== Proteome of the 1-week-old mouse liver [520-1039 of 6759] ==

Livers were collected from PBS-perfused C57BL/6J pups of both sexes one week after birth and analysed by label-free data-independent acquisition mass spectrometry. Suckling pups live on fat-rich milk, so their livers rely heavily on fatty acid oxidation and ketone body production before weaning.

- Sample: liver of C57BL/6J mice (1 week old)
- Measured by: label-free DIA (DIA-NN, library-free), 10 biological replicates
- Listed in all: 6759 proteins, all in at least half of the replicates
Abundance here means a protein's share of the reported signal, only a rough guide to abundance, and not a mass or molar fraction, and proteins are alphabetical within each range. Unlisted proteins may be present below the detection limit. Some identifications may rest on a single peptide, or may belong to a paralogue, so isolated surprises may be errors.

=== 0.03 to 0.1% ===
gene,description
Aco1,Cytoplasmic aconitate hydratase
Akr1c13,Aldo-keto reductase family 1 member C13
Bckdha,"2-oxoisovalerate dehydrogenase subunit alpha, mitochondrial"
Cap1,Adenylyl cyclase-associated protein 1
Cct3,T-complex protein 1 subunit gamma
Cyp2a12,Cytochrome P450 2A12
Cyp2d9,Cytochrome P450 2D9
Ddah1,"N(G),N(G)-dimethylarginine dimethylaminohydrolase 1"
Ddx5,Probable ATP-dependent RNA helicase DDX5
Ephx1,Epoxide hydrolase 1
Gk,Glycerol kinase
Gls2,"Glutaminase liver isoform, mitochondrial"
Gss,Glutathione synthetase
Hnrnpc,Heterogeneous nuclear ribonucleoproteins C1/C2
Hnrnpm,Heterogeneous nuclear ribonucleoprotein M
Kif13a,Kinesin-like protein KIF13A
Klhl26,Kelch-like protein 26
Krt18,"Keratin, type I cytoskeletal 18"
Krt19,"Keratin, type I cytoskeletal 19"
Lgals1,Galectin-1
Lgals9,Galectin-9
Mamdc4,Apical endosomal glycoprotein
Mtatp8,ATP synthase F(0) complex subunit 8
Ndufa13,NADH dehydrogenase [ubiquinone] 1 alpha subcomplex subunit 13
Psma6,Proteasome subunit alpha type-6
Slc25a20,Mitochondrial carnitine/acylcarnitine carrier protein
Sucla2,"Succinate--CoA ligase [ADP-forming] subunit beta, mitochondrial"

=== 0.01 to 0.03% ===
gene_name,protein_name
Aadat,"Kynurenine/alpha-aminoadipate aminotransferase, mitochondrial"
Aars1,"Alanine--tRNA ligase, cytoplasmic"
Aass,"Alpha-aminoadipic semialdehyde synthase, mitochondrial"
Abat,"4-aminobutyrate aminotransferase, mitochondrial"
Abcd2,ATP-binding cassette sub-family D member 2
Acaa1b,"3-ketoacyl-CoA thiolase B, peroxisomal"
Acat3,Acetyl-Coenzyme A acetyltransferase 3
Acly,ATP-citrate synthase
Acot13,Acyl-coenzyme A thioesterase 13
Acox2,Peroxisomal acyl-coenzyme A oxidase 2
Acp1,Low molecular weight phosphotyrosine protein phosphatase
Acsf2,"Medium-chain acyl-CoA ligase ACSF2, mitochondrial"
Acsm3,"Acyl-coenzyme A synthetase ACSM3, mitochondrial"
Acss3,"Acyl-CoA synthetase short-chain family member 3, mitochondrial"
Actn1,Alpha-actinin-1
Actr2,Actin-related protein 2
Actr3,Actin-related protein 3
Acy1,Aminoacylase-1
Adi1,Acireductone dioxygenase
Agmat,"Guanidino acid hydrolase, mitochondrial"
Agxt2,"Alanine--glyoxylate aminotransferase 2, mitochondrial"
Ahnak,AHNAK nucleoprotein (desmoyokin)
Ak3,"GTP:AMP phosphotransferase AK3, mitochondrial"
Ak4,"Adenylate kinase 4, mitochondrial"
Akr1c18,Aldo-keto reductase family 1 member C18
Akr7a2,Aflatoxin B1 aldehyde reductase member 2
Alad,Delta-aminolevulinic acid dehydratase
Alcam,CD166 antigen
Aldh5a1,"Succinate-semialdehyde dehydrogenase, mitochondrial"
Amt,"Aminomethyltransferase, mitochondrial"
Anp32b,Acidic leucine-rich nuclear phosphoprotein 32 family member B
Anxa4,Annexin A4
Aox3,Aldehyde oxidase 3
Ap1b1,AP-1 complex subunit beta-1
Ap2a2,AP-2 complex subunit alpha-2
Ap2b1,AP-2 complex subunit beta
Ap2m1,AP-2 complex subunit mu
Ap2s1,AP-2 complex subunit sigma
Apoa2,Apolipoprotein A-II
Aprt,Adenine phosphoribosyltransferase
Aqp1,Aquaporin-1
Arcn1,Coatomer subunit delta
Arf4,ADP-ribosylation factor 4
Arhgef28,Rho guanine nucleotide exchange factor 28
Arl8b,ADP-ribosylation factor-like protein 8B
Arpc1b,Actin-related protein 2/3 complex subunit 1B
Arpc2,Actin-related protein 2/3 complex subunit 2
Arpc3,Actin-related protein 2/3 complex subunit 3
Arpc4,Actin-related protein 2/3 complex subunit 4
Arpc5,Actin-related protein 2/3 complex subunit 5
Asgr1,Asialoglycoprotein receptor 1
Asph,Aspartyl/asparaginyl beta-hydroxylase
Atic,Bifunctional purine biosynthesis protein ATIC
Atp1b1,Sodium/potassium-transporting ATPase subunit beta-1
Atp5if1,"ATPase inhibitor, mitochondrial"
Atp5mj,"ATP synthase F(0) complex subunit j, mitochondrial"
Atp6v1a,V-type proton ATPase catalytic subunit A
Banf1,Barrier-to-autointegration factor
Bcap31,B-cell receptor-associated protein 31
Bckdhb,"2-oxoisovalerate dehydrogenase subunit beta, mitochondrial"
Blmh,Bleomycin hydrolase
Bzw1,eIF5-mimic protein 2
Cald1,Caldesmon 1
Cand1,Cullin-associated NEDD8-dissociated protein 1
Capzb,F-actin-capping protein subunit beta
Cbr4,3-oxoacyl-[acyl-carrier-protein] reductase
Ccdc71,Coiled-coil domain-containing protein 71
Ccs,Copper chaperone for superoxide dismutase
Cct2,T-complex protein 1 subunit beta
Cct4,T-complex protein 1 subunit delta
Cct5,T-complex protein 1 subunit epsilon
Cct6a,T-complex protein 1 subunit zeta
Cct7,T-complex protein 1 subunit eta
Cct8,T-complex protein 1 subunit theta
Cdk16,Cyclin-dependent kinase 16
Cenpt,Centromere protein T
Cept1,Choline/ethanolaminephosphotransferase 1
Ces1,Liver carboxylesterase 1
Ces2c,Acylcarnitine hydrolase
Ces3a,Carboxylesterase 3A
Cfl2,Cofilin-2
Chchd2,Coiled-coil-helix-coiled-coil-helix domain-containing protein 2
Chchd3,MICOS complex subunit Mic19
Cisd1,CDGSH iron-sulfur domain-containing protein 1
Ckb,Creatine kinase B-type
Clic1,Chloride intracellular channel protein 1
Cluh,Clustered mitochondria protein homolog
Cmbl,Carboxymethylenebutenolidase homolog
Cmpk1,UMP-CMP kinase
Cnbp,CCHC-type zinc finger nucleic acid binding protein
Cndp2,Cytosolic non-specific dipeptidase
Cnpy2,Protein canopy homolog 2
Coa7,Cytochrome c oxidase assembly factor 7
Coasy,Bifunctional coenzyme A synthase
Col14a1,Collagen alpha-1(XIV) chain
Col1a1,Collagen alpha-1(I) chain
Col1a2,Collagen alpha-2(I) chain
Comt,Catechol O-methyltransferase
Copa,Coatomer subunit alpha
Copb1,Coatomer subunit beta
Copb2,Coatomer subunit beta'
Cope,Coatomer subunit epsilon
Copg1,Coatomer subunit gamma-1
Coro1b,Coronin-1B
Cotl1,Coactosin-like protein
Crebzf,CREB/ATF bZIP transcription factor
Crip1,Cysteine-rich protein 1
Crip2,Cysteine-rich protein 2
Cryz,Quinone oxidoreductase
Cstb,Cystatin-B
Cstdc4,Cystatin domain-containing 4
Ctnna1,Catenin alpha-1
Ctnnb1,Catenin beta-1
Ctsa,Lysosomal protective protein
Ctsh,Pro-cathepsin H
Cttn,Src substrate cortactin
Cyb5b,Cytochrome b5 type B
Cyp2b10,Cytochrome P450 2B10
Cyp2c37,Cytochrome P450 2C37
Cyp2c50,Cytochrome P450 2C50
Cyp2t4,"Cytochrome P450, family 2, subfamily t, polypeptide 4"
Cyp3a11,Cytochrome P450 3A11
Cyp4a14,Cytochrome P450 4A14
Dad1,Dolichyl-diphosphooligosaccharide--protein glycosyltransferase subunit DAD1
Dars1,"Aspartate--tRNA ligase, cytoplasmic"
Ddi2,Protein DDI1 homolog 2
Ddx1,ATP-dependent RNA helicase DDX1
Dhcr24,Delta(24)-sterol reductase
Dhfr,Dihydrofolate reductase
Dhx9,ATP-dependent RNA helicase A
Dnaja2,DnaJ homolog subfamily A member 2
Dnpep,Aspartyl aminopeptidase
Dnttip2,Deoxynucleotidyltransferase terminal-interacting protein 2
Dpyd,Dihydropyrimidine dehydrogenase [NADP(+)]
Dstn,Destrin
Dync1h1,Cytoplasmic dynein 1 heavy chain 1
Dync2i1,Cytoplasmic dynein 2 intermediate chain 1
Dynll2,"Dynein light chain 2, cytoplasmic"
Echdc3,"Enoyl-CoA hydratase domain-containing protein 3, mitochondrial"
Eci2,Enoyl-CoA delta isomerase 2
Ehd1,EH domain-containing protein 1
Eif2s1,Eukaryotic translation initiation factor 2 subunit 1
Eif2s2,Eukaryotic translation initiation factor 2 subunit 2
Eif2s3x,"Eukaryotic translation initiation factor 2 subunit 3, X-linked"
Eif3a,Eukaryotic translation initiation factor 3 subunit A
Eif3b,Eukaryotic translation initiation factor 3 subunit B
Eif3c,Eukaryotic translation initiation factor 3 subunit C
Eif4b,Eukaryotic translation initiation factor 4B
Eif4e,Eukaryotic translation initiation factor 4E
Eif4g1,Eukaryotic translation initiation factor 4 gamma 1
Eif4h,Eukaryotic translation initiation factor 4H
Elavl1,ELAV-like protein 1
Emb,Embigin
Eprs1,Bifunctional glutamate/proline--tRNA ligase
Ergic3,Endoplasmic reticulum-Golgi intermediate compartment protein 3
Erp29,Endoplasmic reticulum resident protein 29
Erp44,Endoplasmic reticulum resident protein 44
Ethe1,"Persulfide dioxygenase ETHE1, mitochondrial"
Faah,Fatty-acid amide hydrolase 1
Fads1,Acyl-CoA (8-3)-desaturase
Fam193b,Protein FAM193B
Fdps,Farnesyl pyrophosphate synthase
Fer1l6,Fer-1-like 6 (C. elegans)
Fga,Fibrinogen alpha chain
Fgg,Fibrinogen gamma chain
Fkbp11,Peptidyl-prolyl cis-trans isomerase FKBP11
Fkbp1a,Peptidyl-prolyl cis-trans isomerase FKBP1A
Fkbp3,Peptidyl-prolyl cis-trans isomerase FKBP3
Flna,Filamin-A
Flnb,Filamin-B
Fn1,Fibronectin
Fus,RNA-binding protein FUS
G3bp1,Ras GTPase-activating protein-binding protein 1
Gale,UDP-glucose 4-epimerase
Galm,Galactose mutarotase
Gatd3,"Glutamine amidotransferase-like class 1 domain-containing protein 3, mitochondrial"
Gc,Vitamin D-binding protein
Gcat,"2-amino-3-ketobutyrate coenzyme A ligase, mitochondrial"
Gchfr,GTP cyclohydrolase 1 feedback regulatory protein
Gclm,Glutamate--cysteine ligase regulatory subunit
Glyat,Glycine N-acyltransferase
Gm6569,Predicted gene 6569
Gna13,Guanine nucleotide-binding protein subunit alpha-13
Gnai2,Guanine nucleotide-binding protein G(i) subunit alpha-2
Gnb2,Guanine nucleotide-binding protein G(I)/G(S)/G(T) subunit beta-2
Gosr1,Golgi SNAP receptor complex member 1
Gpd2,"Glycerol-3-phosphate dehydrogenase, mitochondrial"
Gpx4,Phospholipid hydroperoxide glutathione peroxidase GPX4
Grn,Progranulin
Grpel1,"GrpE protein homolog 1, mitochondrial"
Gstp3,Glutathione S-transferase
Gstt2,Glutathione S-transferase theta-2
H1-1,Histone H1.1
H2-L,"H-2 class I histocompatibility antigen, L-D alpha chain"
Hacd3,Very-long-chain (3R)-3-hydroxyacyl-CoA dehydratase 3
Hagh,"Hydroxyacylglutathione hydrolase, mitochondrial"
Hao2,2-Hydroxyacid oxidase 2
Hexb,Beta-hexosaminidase subunit beta
Hibadh,"3-hydroxyisobutyrate dehydrogenase, mitochondrial"
Hibch,"3-hydroxyisobutyryl-CoA hydrolase, mitochondrial"
Hint2,Adenosine 5'-monophosphoramidase HINT2
Hm13,Signal peptide peptidase
Hmgb2,High mobility group protein B2
Hnrnpa1,Heterogeneous nuclear ribonucleoprotein A1
Hnrnph1,Heterogeneous nuclear ribonucleoprotein H
Hnrnpl,Heterogeneous nuclear ribonucleoprotein L
Hp,Haptoglobin
Hprt1,Hypoxanthine-guanine phosphoribosyltransferase
Hpx,Hemopexin
Hsd17b11,Estradiol 17-beta-dehydrogenase 11
Hsd17b12,Very-long-chain 3-oxoacyl-CoA reductase
Hsd17b8,(3R)-3-hydroxyacyl-CoA dehydrogenase
Hsd3b3,3 beta-hydroxysteroid dehydrogenase/Delta 5-->4-isomerase type 3
Hsdl2,Hydroxysteroid dehydrogenase-like protein 2
Hspa4,Heat shock 70 kDa protein 4
Hyou1,Hypoxia up-regulated protein 1
Iah1,Isoamyl acetate-hydrolyzing esterase 1 homolog
Idh3a,"Isocitrate dehydrogenase [NAD] subunit alpha, mitochondrial"
Ifi47,GTP-binding protein
Ifitm3,Interferon-induced transmembrane protein 3
Igf2bp3,Insulin-like growth factor 2 mRNA-binding protein 3
Immt,MICOS complex subunit Mic60
Iqgap2,Ras GTPase-activating-like protein IQGAP2
Itgb1,Integrin beta-1
Iyd,Iodotyrosine deiodinase 1
Kars1,Lysine--tRNA ligase
Khdrbs1,"KH domain-containing, RNA-binding, signal transduction-associated protein 1"
Khsrp,Far upstream element-binding protein 2
Kng1,Kininogen-1
Kpnb1,Importin subunit beta-1
Krt2,"Keratin, type II cytoskeletal 2 epidermal"
Krt5,"Keratin, type II cytoskeletal 5"
Krt76,"Keratin, type II cytoskeletal 2 oral"
Krt78,Keratin 78
Lamp2,Lysosome-associated membrane glycoprotein 2
Lasp1,LIM and SH3 domain protein 1
Lgmn,Legumain
Lipa,Lysosomal acid lipase/cholesteryl ester hydrolase
Lman2,Vesicular integral-membrane protein VIP36
Lmna,Prelamin-A/C
Lmnb1,Lamin-B1
Lonp1,"Lon protease homolog, mitochondrial"
Lrpprc,"Leucine-rich PPR motif-containing protein, mitochondrial"
Lypla1,Acyl-protein thioesterase 1
Lyz2,Lysozyme C-2
Macroh2a1,Core histone macro-H2A.1
Manf,Mesencephalic astrocyte-derived neurotrophic factor
Mapk1,Mitogen-activated protein kinase 1
Marcks,Myristoylated alanine-rich C-kinase substrate
Mettl13,eEF1A lysine and N-terminal methyltransferase
Mettl26,Methyltransferase-like 26
Mettl7a1,Methyltransferase-like 7A1
Mmut,"Methylmalonyl-CoA mutase, mitochondrial"
Mocs3,Adenylyltransferase and sulfurtransferase MOCS3
Mov10,Putative helicase MOV-10
Mpst,3-mercaptopyruvate sulfurtransferase
Mrpl11,Large ribosomal subunit protein uL11m
Mrpl12,Large ribosomal subunit protein bL12m
Msra,Mitochondrial peptide methionine sulfoxide reductase
Mt1,Metallothionein-1
Mt2,Metallothionein-2
Mtarc1,Mitochondrial amidoxime-reducing component 1
Mtch2,Mitochondrial carrier homolog 2
Myl12b,Myosin regulatory light chain 12B
Naca,"Nascent polypeptide-associated complex subunit alpha, muscle-specific form"
Nadk2,"NAD kinase 2, mitochondrial"
Naga,Alpha-N-acetylgalactosaminidase
Naprt,Nicotinate phosphoribosyltransferase
Nars1,"Asparagine--tRNA ligase, cytoplasmic"
Ndufa10,"NADH dehydrogenase [ubiquinone] 1 alpha subcomplex subunit 10, mitochondrial"
Ndufa12,NADH dehydrogenase [ubiquinone] 1 alpha subcomplex subunit 12
Ndufa2,NADH dehydrogenase [ubiquinone] 1 alpha subcomplex subunit 2
Ndufa6,NADH dehydrogenase [ubiquinone] 1 alpha subcomplex subunit 6
Ndufa7,NADH dehydrogenase [ubiquinone] 1 alpha subcomplex subunit 7
Ndufa8,NADH dehydrogenase [ubiquinone] 1 alpha subcomplex subunit 8
Ndufa9,"NADH dehydrogenase [ubiquinone] 1 alpha subcomplex subunit 9, mitochondrial"
Ndufb1,NADH dehydrogenase [ubiquinone] 1 beta subcomplex subunit 1
Ndufb10,NADH dehydrogenase [ubiquinone] 1 beta subcomplex subunit 10
Ndufb11,"NADH dehydrogenase [ubiquinone] 1 beta subcomplex subunit 11, mitochondrial"
Ndufb2,"NADH dehydrogenase [ubiquinone] 1 beta subcomplex subunit 2, mitochondrial"
Ndufb3,NADH dehydrogenase [ubiquinone] 1 beta subcomplex subunit 3
Ndufb4,NADH dehydrogenase [ubiquinone] 1 beta subcomplex subunit 4
Ndufb5,"NADH dehydrogenase [ubiquinone] 1 beta subcomplex subunit 5, mitochondrial"
Ndufb6,NADH dehydrogenase [ubiquinone] 1 beta subcomplex subunit 6
Ndufb7,NADH dehydrogenase [ubiquinone] 1 beta subcomplex subunit 7
Ndufb8,"NADH dehydrogenase [ubiquinone] 1 beta subcomplex subunit 8, mitochondrial"
Ndufb9,NADH dehydrogenase [ubiquinone] 1 beta subcomplex subunit 9
Ndufc2,NADH dehydrogenase [ubiquinone] 1 subunit C2
Ndufs2,"NADH dehydrogenase [ubiquinone] iron-sulfur protein 2, mitochondrial"
Ndufs3,"NADH dehydrogenase [ubiquinone] iron-sulfur protein 3, mitochondrial"
Ndufs4,"NADH dehydrogenase [ubiquinone] iron-sulfur protein 4, mitochondrial"
Ndufs5,NADH dehydrogenase [ubiquinone] iron-sulfur protein 5
Ndufs6,"NADH dehydrogenase [ubiquinone] iron-sulfur protein 6, mitochondrial"
Ndufs7,"NADH dehydrogenase [ubiquinone] iron-sulfur protein 7, mitochondrial"
Ndufs8,"NADH dehydrogenase [ubiquinone] iron-sulfur protein 8, mitochondrial"
Ndufv1,"NADH dehydrogenase [ubiquinone] flavoprotein 1, mitochondrial"
Ndufv2,"NADH dehydrogenase [ubiquinone] flavoprotein 2, mitochondrial"
Ndufv3,"NADH dehydrogenase [ubiquinone] flavoprotein 3, mitochondrial"
Nedd8,Ubiquitin-like protein NEDD8
Ngp,Neutrophilic granule protein
Nherf1,Na(+)/H(+) exchange regulatory cofactor NHE-RF1
Nipsnap3b,Protein NipSnap homolog 3B
Nit1,Deaminated glutathione amidase
Nono,Non-POU domain-containing octamer-binding protein
Npc2,NPC intracellular cholesterol transporter 2
Nucks1,Nuclear ubiquitous casein and cyclin-dependent kinase substrate 1
Obscn,Obscurin
Ogdh,2-oxoglutarate dehydrogenase complex component E1
Ostc,Oligosaccharyltransferase complex subunit OSTC
Pafah1b2,Platelet-activating factor acetylhydrolase IB subunit alpha2
Pafah1b3,Platelet-activating factor acetylhydrolase IB subunit alpha1
Paics,Bifunctional phosphoribosylaminoimidazole carboxylase/phosphoribosylaminoimidazole succinocarboxamide synthetase
Papss2,Bifunctional 3'-phosphoadenosine 5'-phosphosulfate synthase 2
Pbld1,Phenazine biosynthesis-like domain-containing protein 1
Pbld2,Phenazine biosynthesis-like domain-containing protein 2
Pcbp2,Poly(rC)-binding protein 2
Pccb,"Propionyl-CoA carboxylase beta chain, mitochondrial"
Pcna,Proliferating cell nuclear antigen
Pctp,Phosphatidylcholine transfer protein
Pcyox1,Prenylcysteine oxidase 1
Pcyt2,Ethanolamine-phosphate cytidylyltransferase
Pde1a,"Dual specificity calcium/calmodulin-dependent 3',5'-cyclic nucleotide phosphodiesterase 1A"
Pdha1,"Pyruvate dehydrogenase E1 component subunit alpha, somatic form, mitochondrial"
Pdhb,"Pyruvate dehydrogenase E1 component subunit beta, mitochondrial"
Pdia5,Protein disulfide-isomerase A5
Pdxk,Pyridoxal kinase
Pdzk1,Na(+)/H(+) exchange regulatory cofactor NHE-RF3
Pebp1,Phosphatidylethanolamine-binding protein 1
Pgd,"6-phosphogluconate dehydrogenase, decarboxylating"
Pgls,6-phosphogluconolactonase
Pgm3,Phosphoacetylglucosamine mutase
Pgrmc2,Membrane-associated progesterone receptor component 2
Phgdh,D-3-phosphoglycerate dehydrogenase
Phyh,"Phytanoyl-CoA dioxygenase, peroxisomal"
Plg,Plasminogen
Pmm2,Phosphomannomutase 2
Pnpo,Pyridoxine-5'-phosphate oxidase
Ppp1ca,Serine/threonine-protein phosphatase PP1-alpha catalytic subunit
Ppp2ca,Serine/threonine-protein phosphatase 2A catalytic subunit alpha isoform
Ppp2r1a,Serine/threonine-protein phosphatase 2A 65 kDa regulatory subunit A alpha isoform
Preb,Guanine nucleotide-exchange factor SEC12
Prxl2a,Peroxiredoxin-like 2A
Psat1,Phosphoserine aminotransferase
Psip1,PC4 and SFRS1-interacting protein
Psma2,Proteasome subunit alpha type-2
Psma3,Proteasome subunit alpha type-3
Psma4,Proteasome subunit alpha type-4
Psma5,Proteasome subunit alpha type-5
Psma7,Proteasome subunit alpha type-7
Psmb1,Proteasome subunit beta type-1
Psmb2,Proteasome subunit beta type-2
Psmb3,Proteasome subunit beta type-3
Psmb4,Proteasome subunit beta type-4
Psmb6,Proteasome subunit beta type-6
Psmb7,Proteasome subunit beta type-7
Psmc1,26S proteasome regulatory subunit 4
Psmc2,26S proteasome regulatory subunit 7
Psmc3,26S proteasome regulatory subunit 6A
Psmc4,26S proteasome regulatory subunit 6B
Psmd13,26S proteasome non-ATPase regulatory subunit 13
Psmd14,26S proteasome non-ATPase regulatory subunit 14
Psmd2,26S proteasome non-ATPase regulatory subunit 2
Psmd4,26S proteasome non-ATPase regulatory subunit 4
Psmd9,26S proteasome non-ATPase regulatory subunit 9
Psme2,Proteasome activator complex subunit 2
Pter,N-acetyltaurine hydrolase
Ptgr3,Prostaglandin reductase-3
Ptprz1,Receptor-type tyrosine-protein phosphatase zeta
Pycr3,Pyrroline-5-carboxylate reductase 3
Pzp,Pregnancy zone protein
Q8WUR0,Protein C19orf12 homolog
Rab10,Ras-related protein Rab-10
Rab11b,Ras-related protein Rab-11B
Rab5b,Ras-related protein Rab-5B
Rab6a,Ras-related protein Rab-6A
Rab7a,Ras-related protein Rab-7a
Rab8a,Ras-related protein Rab-8A
Rad23b,UV excision repair protein RAD23 homolog B
Ranbp1,Ran-specific GTPase-activating protein
Rap1b,Ras-related protein Rap-1b
Rbbp7,Histone-binding protein RBBP7
Rbm3,RNA-binding protein 3
Rbmx,"RNA-binding motif protein, X chromosome"
Rbp2,Retinol-binding protein 2
Rdh5,Retinol dehydrogenase 5
Rdh9,Cis-retinol/androgen dehydrogenase type 3
Rdx,Radixin
Rer1,Protein RER1
Rnh1,Ribonuclease inhibitor
Rpl37a,Large ribosomal subunit protein eL43
Rplp1,Large ribosomal subunit protein P1
Rps24,Small ribosomal subunit protein eS24
Rps27l,Small ribosomal subunit protein eS27-like
Rtcb,RNA-splicing ligase RtcB homolog
Rtl5,Retrotransposon Gag-like protein 5
S100a11,Protein S100-A11
S100a8,Protein S100-A8
Samm50,Sorting and assembly machinery component 50 homolog
Sdhc,"Succinate dehydrogenase cytochrome b560 subunit, mitochondrial"
Sdhd,"Succinate dehydrogenase [ubiquinone] cytochrome b small subunit, mitochondrial"
Sec11a,Signal peptidase complex catalytic subunit SEC11A
Sec22b,Vesicle-trafficking protein SEC22b
Sec23a,Protein transport protein Sec23A
Sec31a,Protein transport protein Sec31A
Sec61a1,Protein transport protein Sec61 subunit alpha isoform 1
Sephs2,"Selenide, water dikinase 2"
Serbp1,SERPINE1 mRNA-binding protein 1
Serpinb6b,NK13
Serpinh1,Serpin H1
Set,Protein SET
Sfxn1,Sideroflexin-1
Sfxn2,Sideroflexin-2
Sh3bgrl,Adapter Sh3bgrl
Slc25a1,"Tricarboxylate transport protein, mitochondrial"
Slc25a10,Mitochondrial dicarboxylate carrier
Slc25a11,Mitochondrial 2-oxoglutarate/malate carrier protein
Slc25a15,Mitochondrial ornithine transporter 1
Slc25a22,Mitochondrial glutamate carrier 1
Slc25a28,Mitoferrin-2
Slc27a5,Long-chain fatty acid transport protein 5
Slc2a2,"Solute carrier family 2, facilitated glucose transporter member 2"
Slc37a4,"Solute carrier family 37 (glucose-6-phosphate transporter), member 4"
Snrpb,Small nuclear ribonucleoprotein-associated protein B
Snrpd2,Small nuclear ribonucleoprotein Sm D2
Snrpd3,Small nuclear ribonucleoprotein Sm D3
Snrpe,Small nuclear ribonucleoprotein E
Snrpg,Small nuclear ribonucleoprotein G
Snx2,Sorting nexin-2
Snx3,Sorting nexin-3
Sod2,"Superoxide dismutase [Mn], mitochondrial"
Spcs2,Signal peptidase complex subunit 2
Spryd4,SPRY domain-containing protein 4
Sptan1,"Spectrin alpha chain, non-erythrocytic 1"
Sqor,"Sulfide:quinone oxidoreductase, mitochondrial"
Srm,Spermidine synthase
Srp54c,Signal recognition particle 54 kDa protein
Srsf1,Serine/arginine-rich splicing factor 1
Srsf7,Serine/arginine-rich splicing factor 7
St13,Hsc70-interacting protein
Stfa1,Stefin-1
Stip1,Stress-induced-phosphoprotein 1
Sult1d1,Sulfotransferase 1 family member D1
Sumo2,Small ubiquitin-related modifier 2
Suox,"Sulfite oxidase, mitochondrial"
Syncrip,Heterogeneous nuclear ribonucleoprotein Q
Tardbp,TAR DNA-binding protein 43
Tars1,"Threonine--tRNA ligase 1, cytoplasmic"
Tbc1d15,TBC1 domain family member 15
Tbc1d8b,TBC1 domain family member 8B
Tbca,Tubulin-specific chaperone A
Tcp1,T-complex protein 1 subunit alpha
Tecr,Very-long-chain enoyl-CoA reductase
Tln1,Talin-1
Tmed10,Transmembrane emp24 domain-containing protein 10
Tmed9,Transmembrane emp24 domain-containing protein 9
Tmem205,Transmembrane protein 205
Tmpo,"Lamina-associated polypeptide 2, isoforms alpha/zeta"
Tnrc18,Trinucleotide repeat-containing gene 18 protein
Tomm70,Mitochondrial import receptor subunit TOM70
Tpm3,Tropomyosin alpha-3 chain
Tpm4,Tropomyosin alpha-4 chain
Tpp1,Tripeptidyl-peptidase 1
Trap1,"Heat shock protein 75 kDa, mitochondrial"
Trim28,Transcription intermediary factor 1-beta
Trim56,E3 ubiquitin-protein ligase TRIM56
Tstd1,Thiosulfate sulfurtransferase (rhodanese)-like domain-containing 1
Ttc36,Tetratricopeptide repeat protein 36
Ttc38,Tetratricopeptide repeat protein 38
Ttn,Titin
Tubb2a,Tubulin beta-2A chain
Tubb6,Tubulin beta-6 chain
Txndc12,Thioredoxin domain-containing protein 12
Txndc17,Thioredoxin domain-containing protein 17
Txnl1,Thioredoxin-like protein 1
Uba1,Ubiquitin-like modifier-activating enzyme 1
Ube2d2,Ubiquitin-conjugating enzyme E2 D2
Ube2l3,Ubiquitin-conjugating enzyme E2 L3
Ube2n,Ubiquitin-conjugating enzyme E2 N
Ubxn1,UBX domain-containing protein 1
Ugt1a6b,UDP-glucuronosyltransferase
Umps,Uridine 5'-monophosphate synthase
Upb1,Beta-ureidopropionase
Usf3,"Gene model 608, (NCBI)"
Usp5,Ubiquitin carboxyl-terminal hydrolase 5
Vapa,Vesicle-associated membrane protein-associated protein A
Vars1,Valine--tRNA ligase
Vcl,Vinculin
Vdac3,Non-selective voltage-gated ion channel VDAC3
Vps13b,Intermembrane lipid transfer protein VPS13B
Vwa8,von Willebrand factor A domain-containing protein 8
Wdr1,WD repeat-containing protein 1
Ybx1,Y-box-binding protein 1
Ywhaq,14-3-3 protein theta